# Ralgapa1 Ral GTPase-activating protein subunit alpha-1 in Rattus norvegicus

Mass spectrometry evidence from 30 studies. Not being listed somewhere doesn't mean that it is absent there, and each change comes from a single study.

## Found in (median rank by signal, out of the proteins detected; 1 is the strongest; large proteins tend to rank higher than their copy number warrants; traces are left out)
neurointermediate lobe of pituitary [#1400 of 7400 (2 studies, 1200 to 1600)]
spinal cord [#1300 of 6200 (3 studies, 660 to 2700)]
ependymal cells [#570 of 1100 (1 study)]
submandibular gland [#1300 of 4700 (1 study)]
heart [#1300 of 4400 (2 studies, 880 to 1800)]
lateral septum [#1200 of 3800 (1 study)]
hippocampus [#1700 of 5600 (5 studies, 1400 to 3400)]
testis [#1400 of 2900 (1 study)]
medial prefrontal cortex [#1800 of 4500 (1 study)]
lung [#2300 of 6400 (2 studies, 1000 to 3600)]
nucleus accumbens [#2400 of 5900 (2 studies, 2300 to 2500)]
spleen [#1600 of 2600 (1 study)]
frontal cortex [#2500 of 5800 (2 studies, 1800 to 3100)]
Sertoli cells [#2300 of 4400 (1 study)]
spermatocytes [#2300 of 4300 (1 study)]
cerebellum molecular layer [#2500 of 5100 (1 study)]
spermatids [#2400 of 4200 (1 study)]
cortical neurons [#2600 of 4700 (1 study)]
brain [#2200 of 3200 (3 studies, 1400 to 3800)]
cerebral cortex [#2500 of 3900 (1 study)]
cerebellar white matter [#3000 of 4900 (1 study)]
INS-1E cells [#4600 of 10000 (1 study)]
NR8383 cells [#3700 of 6000 (1 study)]
cultured neuronal cells [#4200 of 6300 (1 study)]

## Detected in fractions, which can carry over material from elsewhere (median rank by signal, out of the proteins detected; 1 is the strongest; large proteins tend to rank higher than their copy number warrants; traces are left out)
kidney, mitochondria [#68 of 810 (1 study)]

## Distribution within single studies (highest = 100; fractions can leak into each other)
heart 100, skeletal muscle 74, lung 71, brain 61, down to kidney 15
fractions of INS-1E cells: cytoplasm 100, membranes 57, whole 47, nucleus 15

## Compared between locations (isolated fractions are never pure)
cytoplasm vs total lysate [Rattus norvegicus INS-1E cells]: 1.5-fold higher (n=3)
nucleus vs total lysate [Rattus norvegicus INS-1E cells]: 3.1-fold lower (n=3)
kidney vs lung [Rattus norvegicus]: 4.3-fold lower (n=8, technical repeats)
liver vs brain [Rattus norvegicus]: 3.1-fold lower (n=8, technical repeats)

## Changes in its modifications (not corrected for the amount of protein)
S342 and/or S345 phosphorylation (O55007): DNP vs untreated [differentiated rat L6 myotubes]: 5.4-fold higher (n=4)
S796 phosphorylation (O55007): aripiprazole vs untreated [differentiated rat L6 myotubes]: 1.7-fold higher (n=4)
S798 phosphorylation (O55007): aripiprazole vs untreated [differentiated rat L6 myotubes]: 1.8-fold higher (n=4)
S798 phosphorylation (O55007): hyperosmotic stress vs untreated [differentiated rat L6 myotubes]: 2.3-fold lower (n=3)